## Lipids of untreated human dedifferentiated liposarcoma cell lines, positive-ion reversed-phase lipidomics

Six patient-derived dedifferentiated liposarcoma cell lines were grown in standard serum-containing medium without drug, and their lipids were extracted and profiled by reversed-phase liquid chromatography with positive-mode electrospray on a quadrupole time-of-flight instrument. Dedifferentiated liposarcoma is an aggressive fat-derived sarcoma marked by amplification of MDM2, an inhibitor of the tumour suppressor p53, and the lines differ in how strongly MDM2 is amplified. Positive mode favours choline-containing lipids, glycerides and sphingomyelins.

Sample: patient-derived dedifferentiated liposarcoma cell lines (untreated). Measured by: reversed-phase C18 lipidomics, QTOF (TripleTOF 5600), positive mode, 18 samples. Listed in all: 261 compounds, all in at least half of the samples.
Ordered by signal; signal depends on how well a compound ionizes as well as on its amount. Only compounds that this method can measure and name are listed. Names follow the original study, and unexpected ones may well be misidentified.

| Rank | Name |
| --- | --- |
| 1 | PC 16:0_18:1 |
| 2 | PC 18:1_18:1 |
| 3 | PC 16:0_18:2 |
| 4 | PC 18:0_18:2 |
| 5 | PC 18:1_18:2 |
| 6 | PC 16:0_16:1 |
| 7 | PC 16:0_20:1 |
| 8 | PC 18:1_20:4 |
| 9 | PC 16:0_20:3 |
| 10 | PC 16:0_18:0 |
| 11 | PC 18:0_20:4 |
| 12 | PC 16:1_16:1 |
| 13 | PC 15:1_18:1 |
| 14 | SM 18:1;O2/24:1 |
| 15 | PC 18:1_20:2 |
| 16 | PC 16:1_18:0 |
| 17 | PE P-16:0/20:4 |
| 18 | PE 18:0_20:4 |
| 19 | PC 16:0_16:0 |
| 20 | PC O-16:0/16:0 |
| 21 | PC 18:0_20:2 |
| 22 | PC 15:1_16:0 |
| 23 | PC P-18:0/18:1 |
| 24 | SM 18:1;O2/24:0 |
| 25 | PC O-16:0/18:2 |
| 26 | PE 18:0_18:1 |
| 27 | TG 16:1_18:0_18:1 |
| 28 | LPC 18:1 |
| 29 | PC P-16:0/18:1 |
| 30 | PC O-18:0/18:1 |
| 31 | LPC 16:0 |
| 32 | PC O-16:0/16:1 |
| 33 | PC 18:0_18:1 |
| 34 | PC O-16:0/20:4 |
| 35 | SM 18:0;O2/16:0 |
| 36 | TG 18:0_18:1_18:2 |
| 37 | PC 14:0_16:1 |
| 38 | PC 17:0_18:1 |
| 39 | TG 16:0_18:1_18:2 |
| 40 | PC P-18:0/20:4 |
| 41 | PC 18:0_22:5 |
| 42 | PC 16:1_18:2 |
| 43 | BMP 16:0_18:0 |
| 44 | TG 16:0_16:1_18:1 |
| 45 | PC 16:0_20:0 |
| 46 | SM 18:1;O2/18:0 |
| 47 | SM 18:2;O2/16:0 |
| 48 | PC P-16:0/20:4 |
| 49 | PC 17:0_18:2 |
| 50 | PC 15:1_16:1 |
| 51 | TG 16:0_16:0_18:1 |
| 52 | DG 18:0_18:0 |
| 53 | SM 16:1;O2/24:0 |
| 54 | PE P-16:0/22:4 |
| 55 | PC 15:1_18:2 |
| 56 | PC 18:1_22:3 |
| 57 | TG 18:0_18:1_18:1 |
| 58 | PC 15:0_20:3 |
| 59 | PC O-18:0/20:2 |
| 60 | PC P-18:1/20:4 |
| 61 | PC 18:1_22:6 |
| 62 | PC P-22:0/16:0 |
| 63 | PC 18:1_22:2 |
| 64 | PC 16:0_22:6 |
| 65 | LPC 18:0 |
| 66 | PC P-16:0/20:1 |
| 67 | PC 17:1_20:1 |
| 68 | SM 18:2;O2/24:1 |
| 69 | PC O-18:0/20:4 |
| 70 | PC 18:1_22:5 |
| 71 | PC 18:1_20:0 |
| 72 | PE P-16:0/18:1 |
| 73 | BMP 18:0_18:1 |
| 74 | PC 18:2_18:2 |
| 75 | PE 16:0_20:4 |
| 76 | TG 16:0_18:0_18:1 |
| 77 | PC 15:0_18:2 |
| 78 | PC 16:0_20:5 |
| 79 | PC P-16:0/16:1 |
| 80 | PC 16:1_17:0 |
| 81 | PS 16:0_18:1 |
| 82 | PC 18:1_24:1 |
| 83 | PC O-16:0/20:2 |
| 84 | PC 15:0_16:0 |
| 85 | PC 18:1_20:3 |
| 86 | PC 18:0_22:2 |
| 87 | TG 14:0_16:0_18:1 |
| 88 | PC O-16:0/22:3 |
| 89 | PE P-18:1/22:3 |
| 90 | PE P-18:1/18:1 |
| 91 | TG 16:0_18:1_22:3 |
| 92 | TG 18:0_18:1_20:2 |
| 93 | TG 16:0_16:1_18:2 |
| 94 | PS 18:1_18:1 |
| 95 | PC 15:0_16:1 |
| 96 | DG 16:0_18:0 |
| 97 | PC 16:1_20:3 |
| 98 | BMP 16:0_20:1 |
| 99 | PC O-16:0/22:4 |
| 100 | PC 16:0_24:1 |
| 101 | PC 16:0_17:0 |
| 102 | TG 16:0_18:1_22:4 |
| 103 | PC O-16:0/20:3 |
| 104 | PC P-16:1/24:0 |
| 105 | PE P-18:0/18:1 |
| 106 | SM 17:1;O2/24:1 |
| 107 | PE P-16:0/22:5 |
| 108 | PC 15:1_22:6 |
| 109 | PG 18:1_18:1 |
| 110 | PC 15:1_22:4 |
| 111 | TG 14:0_16:1_18:1 |
| 112 | TG 16:1_18:1_18:2 |
| 113 | PC 18:1_19:0 |
| 114 | PC 18:2_20:2 |
| 115 | PC 14:0_20:4 |
| 116 | PC 13:0_16:1 |
| 117 | SM 16:1;O2/24:1 |
| 118 | PC 14:0_17:1 |
| 119 | BMP 18:0_18:0 |
| 120 | PC 16:0_17:1 |
| 121 | PC P-16:0/22:4 |
| 122 | PE 18:0_20:3 |
| 123 | PE 18:1_18:2 |
| 124 | PC 15:0_22:5 |
| 125 | PS 18:0_18:1 |
| 126 | PE 18:1_20:3 |
| 127 | PC 20:3_22:1 |
| 128 | HexCer 18:1;O2/16:0 |
| 129 | SM 18:1;O2/18:1 |
| 130 | PC 18:2_24:1 |
| 131 | PE P-18:0/22:5 |
| 132 | PC O-16:0/22:6 |
| 133 | SM 18:1;O2/16:0 |
| 134 | PC 17:2_20:4 |
| 135 | PC 15:1_20:1 |
| 136 | PS 18:0_22:4 |
| 137 | PC 16:1_22:4 |
| 138 | PC 15:1_20:3 |
| 139 | PC P-16:1/20:5 |
| 140 | TG 18:1_18:2_24:0 |
| 141 | TG 16:0_18:0_18:1;O3 |
| 142 | TG 16:0_18:1_24:1 |
| 143 | TG 16:0_16:0_18:1;O3 |
| 144 | PC O-18:1/22:5 |
| 145 | PC P-16:1/21:0 |
| 146 | PE 18:2_22:6 |
| 147 | PC P-16:1/18:1 |
| 148 | TG 18:0_18:1_20:1 |
| 149 | PE P-18:1/22:6 |
| 150 | SM 18:1;O2/17:0 |
| 151 | TG 18:1_18:2_20:3 |
| 152 | PE P-18:1/22:4 |
| 153 | TG 16:1_18:1_24:1 |
| 154 | PC P-18:1/18:2 |
| 155 | PC P-20:1/18:1 |
| 156 | PC P-16:0/20:3 |
| 157 | PC O-22:1/18:2 |
| 158 | PC O-20:0/16:0 |
| 159 | TG 14:0_16:0_16:1 |
| 160 | PC 18:1_20:5 |
| 161 | LPC 15:1 |
| 162 | PC 20:1_22:5 |
| 163 | SM 20:2;O2/24:1 |
| 164 | PC O-24:1/18:1 |
| 165 | TG 18:0_18:1_22:4 |
| 166 | PC P-16:0/22:6 |
| 167 | PS 18:0_22:5 |
| 168 | TG 16:0_17:1_18:1 |
| 169 | PE 16:0_16:1 |
| 170 | SM 18:2;O2/18:3 |
| 171 | PC P-18:0/22:4 |
| 172 | PE P-16:0/22:2 |
| 173 | PC P-18:0/22:5 |
| 174 | PC 17:0_20:4 |
| 175 | TG 18:0_18:0_18:1 |
| 176 | PE P-16:0/22:1 |
| 177 | PC 17:1_18:2 |
| 178 | PC O-22:0/16:0 |
| 179 | PE 16:0_22:4 |
| 180 | LPE 18:0 |
| 181 | PC P-18:0/22:6 |
| 182 | PE 18:1_20:5 |
| 183 | SM 18:0;O2/24:0 |
| 184 | LPC 20:4 |
| 185 | CE 18:2 |
| 186 | PC O-18:0/22:4 |
| 187 | PE 18:1_22:5 |
| 188 | LPC 14:0 |
| 189 | PE P-16:0/16:1 |
| 190 | PE P-20:0/18:1 |
| 191 | TG 18:1_18:2_18:3 |
| 192 | PC O-18:1/22:4 |
| 193 | Cer 18:1;O2/16:0 |
| 194 | TG 16:1_18:0_17:2;O |
| 195 | PC P-24:0/18:2 |
| 196 | LPC 26:0 |
| 197 | PC 17:0_18:0 |
| 198 | TG 17:1_18:0_18:1 |
| 199 | PE 17:1_18:1 |
| 200 | TG 14:0_16:0_18:0 |
| 201 | TG 18:1_20:2_20:4 |
| 202 | PC 15:1_22:5 |
| 203 | PE 16:0_22:6 |
| 204 | TG 16:0_16:1_18:3 |
| 205 | CAR 18:1 |
| 206 | PC 16:1_22:5 |
| 207 | TG 18:1_18:2_24:1 |
| 208 | PE P-18:0/22:3 |
| 209 | TG 16:0_18:1_20:1;O3 |
| 210 | TG 17:0_18:1_18:2 |
| 211 | PE 18:0_22:5 |
| 212 | PC P-16:0/22:1 |
| 213 | PC O-16:0/17:0 |
| 214 | SM 18:2;O2/14:0 |
| 215 | PC P-18:1/22:4 |
| 216 | PC 15:0_22:4 |
| 217 | PS 17:0_23:0 |
| 218 | CAR 16:0 |
| 219 | PE P-18:0/22:2 |
| 220 | PC 14:1_16:1 |
| 221 | TG 18:0_18:1_22:5 |
| 222 | PC P-16:1/17:0 |
| 223 | TG 16:0_18:0_22:1 |
| 224 | TG 15:0_16:0_18:1 |
| 225 | PE 18:1_22:1 |
| 226 | DG 18:1_18:1 |
| 227 | PC 20:3_20:4 |
| 228 | PS 19:0_20:4 |
| 229 | TG 18:1_18:2_20:4 |
| 230 | LPC 20:3 |
| 231 | TG 17:0_18:1_20:2 |
| 232 | PE 18:1_24:1 |
| 233 | TG 14:1_16:0_16:1 |
| 234 | PC O-22:0/20:4 |
| 235 | PC 16:1_18:3 |
| 236 | SM 18:1;O2/26:0 |
| 237 | TG 18:1_20:4_22:1 |
| 238 | LPC O-16:0 |
| 239 | PC 20:2_20:3 |
| 240 | LPC 16:1 |
| 241 | TG 16:0_16:1_20:4 |
| 242 | LPC O-16:1 |
| 243 | TG 14:0_16:1_18:2 |
| 244 | PC 17:1_18:1 |
| 245 | PC O-22:1/20:3 |
| 246 | Cer 18:0;O2/16:0 |
| 247 | PE P-18:1/22:5 |
| 248 | PC P-18:1/21:0 |
| 249 | LPE 16:0 |
| 250 | PE 16:1_20:4 |
| 251 | LPC 24:1 |
| 252 | TG 16:1_18:1_15:0;O |
| 253 | TG 18:1_20:3_20:4 |
| 254 | TG 18:1_20:1_22:3 |
| 255 | LPE 20:4 |
| 256 | TG 17:0_18:1_20:3 |
| 257 | PC P-22:0/20:4 |
| 258 | PC 14:0_14:1 |
| 259 | PE 16:1_24:0 |
| 260 | Cer 18:0;O2/24:1 |
| 261 | LPC 22:5 |

Phosphatidylcholines dominate, led by PC 16:0_18:1, PC 18:1_18:1 and PC 16:0_18:2, as expected for cell membranes. Sphingomyelins with very long acyl chains, ether-linked and plasmalogen PC and PE, and several triglycerides also rank high. The 18 replicates are triplicate cultures of six distinct cell lines, so the ranking reflects an average of their lipidomes.